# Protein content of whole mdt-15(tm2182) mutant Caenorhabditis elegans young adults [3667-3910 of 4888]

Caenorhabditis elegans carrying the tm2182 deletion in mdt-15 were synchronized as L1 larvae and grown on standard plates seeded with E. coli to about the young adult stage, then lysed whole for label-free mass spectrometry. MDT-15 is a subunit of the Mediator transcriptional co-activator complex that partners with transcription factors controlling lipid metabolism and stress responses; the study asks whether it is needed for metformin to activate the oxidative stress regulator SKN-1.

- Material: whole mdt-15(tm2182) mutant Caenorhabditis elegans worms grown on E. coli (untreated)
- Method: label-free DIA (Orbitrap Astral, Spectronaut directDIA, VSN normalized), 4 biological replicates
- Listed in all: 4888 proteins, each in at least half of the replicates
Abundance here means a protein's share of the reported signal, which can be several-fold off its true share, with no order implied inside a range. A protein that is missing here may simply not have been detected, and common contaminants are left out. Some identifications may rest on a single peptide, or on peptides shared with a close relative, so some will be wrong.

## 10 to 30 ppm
Gene name,Protein
aakb-2,Association with the SNF1 complex (ASC) domain-containing protein
acox-3,Acyl-coenzyme A oxidase acox-3
acp-7,ACid Phosphatase family
aex-6,small monomeric GTPase
aha-1,Aryl hydrocarbon receptor nuclear translocator homolog
alg-2,Protein argonaute-2
alh-10,Aldehyde dehydrogenase domain-containing protein
anmt-3,Nicotinamide N-methyltransferase-like
apa-2,AP-2 complex subunit alpha
apb-3,AP-3 complex subunit beta
atg-7,Ubiquitin-like modifier-activating enzyme ATG7
B0035.13,Fungal lipase-like domain-containing protein
blos-7,BLOC-1-related complex subunit 6 C-terminal helix domain-containing protein
bpnt-1,"3'(2'),5'-bisphosphate nucleotidase 1"
bub-1,Mitotic checkpoint serine/threonine-protein kinase bub-1
C05C12.5,Phosphoprotein
C25A11.2,BTB domain-containing protein
C25H3.14,Thioesterase domain-containing protein
C38C10.2,Uncharacterized transporter slc-17.2
C44E12.1,Peptidase M20 dimerisation domain-containing protein
C44H4.4,Chorein N-terminal domain-containing protein
C45E5.1,Glycerol-3-phosphate phosphatase
C47E8.4,Protein FAM50 homolog
C56C10.9,45 kDa calcium-binding protein
cav-1,Caveolin-1
cdc-48.3,ATPase family protein 2 homolog
ced-6,Cell death protein 6
ceh-44,Homeobox protein cut-like ceh-44
CELE_D2045.9,Glycosyltransferase 25 family member
CELE_F02D8.4,Peptidase M14 carboxypeptidase A domain-containing protein
CELE_F07A11.4,ubiquitinyl hydrolase 1
CELE_F10A3.17,DUF38 domain-containing protein
CELE_F17E9.5,DUF7087 domain-containing protein
CELE_F21C10.10,Precorrin-2 dehydrogenase
CELE_F25B4.7,ADP/ATP translocase
CELE_F25E2.3,Acyl-CoA thioesterase II
CELE_F25H9.6,Flavoprotein domain-containing protein
CELE_F26A1.1,Non-structural maintenance of chromosomes element 4
CELE_F31D4.2,Sugar phosphate phosphatase
CELE_F32D8.4,PIH1 N-terminal domain-containing protein
CELE_F33C8.4,KIF-binding protein
CELE_F33G12.3,DUF1308 domain-containing protein
CELE_F35G2.1,Sulfhydryl oxidase
CELE_F40F8.11,NADAR domain-containing protein
CELE_F41B4.2,Secreted protein
CELE_F41E6.12,DUF19 domain-containing protein
CELE_F42A6.6,Hikeshi-like domain-containing protein
CELE_F42A9.8,CBFD_NFYB_HMF domain-containing protein
CELE_F53C11.1,CUB-like domain-containing protein
CELE_F54D5.3,NIM-2 protein
CELE_F56A11.5,MOSC domain-containing protein
CELE_F56A8.3,"Leucine-rich repeat domain, L domain-like"
CELE_H20J04.4,RNA helicase
CELE_K02B7.3,DUF148 domain-containing protein
CELE_K10C3.5,Tr-type G domain-containing protein
CELE_K11H12.8,Growth hormone-inducible transmembrane protein
CELE_M01G5.1,Casc1_N domain-containing protein
CELE_M04C3.1,SNF2 N-terminal domain-containing protein
CELE_M04G7.2,Protein-tyrosine phosphatase
CELE_R09F10.8,DOMON domain-containing protein
CELE_R11D1.10,FYVE-type domain-containing protein
CELE_R166.2,Cleft lip and palate transmembrane protein 1 homolog
CELE_T03D8.6,Gamma-glutamyltranspeptidase 1
CELE_T04A11.2,Phenazine biosynthesis-like domain-containing protein
CELE_T10H10.2,Sulfhydryl oxidase
CELE_T24G10.2,DM2 domain-containing protein
CELE_T24H10.4,Transmembrane protein 53
CELE_T26A8.4,C3H1-type domain-containing protein
CELE_T27A10.6,Uncharacterized protein
CELE_T28A11.19,DUF19 domain-containing protein
CELE_W04C9.2,MICOS complex subunit MIC13
CELE_W06B4.1,Lipase_3 domain-containing protein
CELE_Y34D9A.7,PSP proline-rich domain-containing protein
CELE_Y39A1A.16,F-box domain-containing protein
CELE_Y39B6A.10,Uncharacterized protein
CELE_Y41D4A.6,"Glutamyl-tRNA(Gln) amidotransferase subunit A, mitochondrial"
CELE_Y48A6B.7,CMP/dCMP-type deaminase domain-containing protein
CELE_Y48G10A.2,E3 ubiquitin-protein ligase UBR7
CELE_Y50D4B.4,PAW domain-containing protein
CELE_Y50D7A.10,ADF-H domain-containing protein
CELE_Y51A2D.13,PLD phosphodiesterase domain-containing protein
CELE_Y51H7C.7,Nuclear nucleic acid-binding protein C1D
CELE_Y52B11A.3,cytochrome-b5 reductase
CELE_Y54E10BR.2,ADP-ribosylation factor-related protein 1
CELE_Y54F10AR.2,Mitochondrial genome maintenance exonuclease 1
CELE_Y62F5A.9,Uncharacterized protein
CELE_Y62H9A.4,DUF4362 domain-containing protein
CELE_Y69A2AR.16,Exportin-4
CELE_Y73F8A.27,2Fe-2S ferredoxin-type domain-containing protein
CELE_Y92H12A.5,tRNA (32-2'-O)-methyltransferase regulator THADA
CELE_ZK84.1,Flocculation protein FLO11
cid-1,RNA uridylyltransferase
cids-2,CID domain-containing protein
ckb-1,Choline kinase B1
cla-1,Protein clarinet
clec-10,C-type LECtin
clec-266,C-type lectin domain-containing protein
clh-1,Chloride channel protein
clh-6,Chloride channel protein
cogc-6,Conserved oligomeric Golgi complex subunit 6
col-10,Cuticle collagen 10
col-115,Col_cuticle_N domain-containing protein
col-122,Nematode cuticle collagen N-terminal domain-containing protein
cpg-8,Chondroitin proteoglycan 8
cpin-1,Amidohydrolase-related domain-containing protein
cpsf-3,Cleavage and polyadenylation specificity factor subunit 3
cup-15,Coelomocyte uptake defective protein 15
cup-2,Derlin-1
cyh-1,Cyclin-H
D2005.3,Uncharacterized protein D2005.3
ddl-3,TPR_REGION domain-containing protein
dnc-4,Dynactin subunit 4
dnj-1,DnaJ homolog subfamily B member 1
dph-7,methylated diphthine methylhydrolase
dpy-28,Condensin complex subunit 1
dscc-1,Sister chromatid cohesion protein DCC1
dus-2,DRBM domain-containing protein
ech-8,Enoyl-CoA Hydratase
egl-8,"1-phosphatidylinositol 4,5-bisphosphate phosphodiesterase beta egl-8"
ego-1,RNA-directed RNA polymerase
ekl-6,RTP1_C1 domain-containing protein
elo-2,Long chain fatty acid elongase 2
elpc-3,Elongator complex protein 3
enpp-1,Ectonucleotide pyrophosphatase/phosphodiesterase C27A7.1
erh-2,Enhancer of rudimentary homolog 2
F23B12.7,Uncharacterized protein F23B12.7
F45G2.10,MIP18 family protein F45G2.10
fbxl-3,Putative RNA-binding protein EEED8.10
folt-2,Folate-like transporter 2
fpn-1.1,Solute carrier family 40 member
gcc-1,GRIP domain-containing protein
gem-4,C2 domain-containing protein
gex-2,Cytoplasmic FMR1-interacting protein homolog
gex-4,GPN-loop GTPase 3
gln-6,glutamine synthetase
gly-7,Probable N-acetylgalactosaminyltransferase 7
gpd-1,Glyceraldehyde-3-phosphate dehydrogenase 1
grd-10,Ground-like domain-containing protein
gst-13,Glutathione S-transferase
gst-38,Glutathione transferase
hbs-1,Tr-type G domain-containing protein
herd-1,Helicase sen1
hira-1,Protein HIRA
hmp-2,Beta-catenin-like protein hmp-2
hpo-27,Maestro heat-like repeat-containing protein family member 1 homolog
hyl-2,Ceramide synthase hyl-2
imb-1,Importin N-terminal domain-containing protein
inx-15,Innexin
ipp-5,"Probable type I inositol 1,4,5-trisphosphate 5-phosphatase"
klp-19,Kinesin-like protein klp-19
let-526,ARID domain-containing protein
let-611,DNA-directed RNA polymerase III subunit RPC3
let-858,Pre-mRNA-splicing factor CWC22 homolog
lido-9,Alcohol dehydrogenase transcription factor myb/sant-like protein
lin-15B,Protein lin-15B
lin-54,Protein lin-54
lpr-3,LiPocalin-Related protein
lsy-27,Zinc finger protein lsy-27
magi-1,PDZ domain-containing protein
mca-1,Plasma membrane calcium-transporting ATPase mca-1
mdt-20,Mediator of RNA polymerase II transcription subunit 20
mek-1,Dual specificity mitogen-activated protein kinase kinase mek-1
mep-1,MOG interacting and ectopic P-granules protein 1
mrp-4,Multidrug resistance-associated protein 1
mrpl-13,Ribosomal protein L13
mrpl-32,Large ribosomal subunit protein bL32m
mrpl-37,Large ribosomal subunit protein mL37
mtpn-1,ANK_REP_REGION domain-containing protein
mtq-2,Methyltransferase small domain-containing protein
mtrf-1L,"Probable peptide chain release factor 1, mitochondrial"
nadk-2,"NAD kinase 2, mitochondrial"
nduc-2,NADH dehydrogenase [ubiquinone] 1 subunit C2
nep-1,Neprilysin-1
nfx-1,Transcriptional repressor NF-X1 homolog
nse-4,Non-structural maintenance of chromosomes element 4
nspg-6,DUF19 domain-containing protein
num-1,Numb-related protein 1
obr-1,Oxysterol-binding protein
pap-1,Poly(A) polymerase
pcf-11,Polyadenylation and cleavage factor homolog 11
pdpr-1,DAO domain-containing protein
pes-7,Calponin-homology (CH) domain-containing protein
pghm-1,Probable peptidylglycine alpha-hydroxylating monooxygenase 1
pgp-9,p-GlycoProtein related
pig-1,Maternal embryonic leucine zipper kinase
pkc-2,Protein kinase C-like 2
pnk-1,Pantothenate kinase
pno-1,RNA-binding protein pno-1
popl-1,Ribonucleases P/MRP protein subunit popl-1
pqbp-1.1,WW domain-containing protein
pqn-39,PCI domain-containing protein
pro-1,Pre-rRNA-processing protein pro-1
prp-39,Pre-mRNA-processing factor 39
pud-3,5C820
qns-1,Glutamine-dependent NAD(+) synthetase
rap-1,Ras-related protein Rap-1
ras-2,GTP binding protein
rba-1,Probable histone-binding protein rba-1
rbc-2,WD_REPEATS_REGION domain-containing protein
rbm-42,RNA-binding protein 42
rcor-1,REST corepressor rcor-1
rexd-1,Minor tail protein
rga-8,Rho-GAP domain-containing protein
rig-4,Protein sidekick homolog
riok-3,Serine/threonine-protein kinase RIO3
rnf-126,RING-type E3 ubiquitin transferase
rnh-2,Ribonuclease H2 subunit A
rnp-2,RRM domain-containing protein
romo-1,Reactive oxygen species modulator 1
rrp-1,Ribosomal RNA processing protein 1 homolog
sago-2,Piwi domain-containing protein
sao-1,Suppressor of aph-1
sec-8,Exocyst complex component 4
sel-2,Putative neurobeachin homolog
selt-1.1,Thioredoxin reductase-like selenoprotein T homolog selt-1.1
sfxn-5,Sideroflexin-5
sgk-1,Serine/threonine-protein kinase sgk-1
simr-1,Protein simr-1
smc-5,Structural maintenance of chromosomes protein 5
smp-1,Semaphorin-1A
smu-2,Smu-2 suppressor of mec-8 and unc-52 protein
sorb-1,Sorbin and SH3 domain-containing protein 1 homolog
symk-1,DUF3453 domain-containing protein
syp-2,Biogenesis of lysosome-related organelles complex 1 subunit 1
T01G9.2,PHAF1 protein T01G9.2
T19C3.4,Uncharacterized protein T19C3.4
T26G10.1,Putative ATP-dependent RNA helicase T26G10.1
taf-11.1,TAFII28-like protein domain-containing protein
tin-9.2,Mitochondrial import inner membrane translocase subunit Tim10B
tmd-2,Tropomodulin
trpp-8,Trafficking protein particle complex subunit 8
ttbk-8.1,non-specific serine/threonine protein kinase
twk-18,TWiK family of potassium channels protein 18
unc-34,UNC-34
usp-46,Ubiquitin carboxyl-terminal hydrolase 46
valv-1,LIM zinc-binding domain-containing protein
vha-7,V-type proton ATPase 116 kDa subunit a 4
vps-20,Charged multivesicular body protein 6
vps-25,Vacuolar protein-sorting-associated protein 25
vps-34,Phosphatidylinositol 3-kinase catalytic subunit type 3
vti-1,t-SNARE coiled-coil homology domain-containing protein
wdr-48,WD repeat-containing protein 48 homolog
xpo-3,Exportin-T
ZK370.4,Patatin-like phospholipase domain-containing protein ZK370.4